bysl (Bystin) in Danio rerio

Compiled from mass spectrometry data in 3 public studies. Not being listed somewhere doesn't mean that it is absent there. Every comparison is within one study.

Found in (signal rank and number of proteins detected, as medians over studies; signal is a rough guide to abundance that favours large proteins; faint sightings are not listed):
• PAC2 cells [#2200 of 6400 (1 study)]
• liver [#2000 of 5200 (1 study)]
• larval trunk [#3200 of 6800 (1 study)]

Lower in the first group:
• zebrafish PAC2 embryonic cell line cultured cells; day 14 (stationary phase) vs day 8 (exponential phase): 1.8x (n=4)
• zebrafish PAC2 embryonic cell line cultured cells; day 28 (late stationary phase) vs day 4 (early exponential phase): 2.1x (n=3)
• zebrafish PAC2 embryonic cell line cultured cells; day 18 (early stationary phase) vs day 7 (mid-exponential phase): 2.1x (n=3)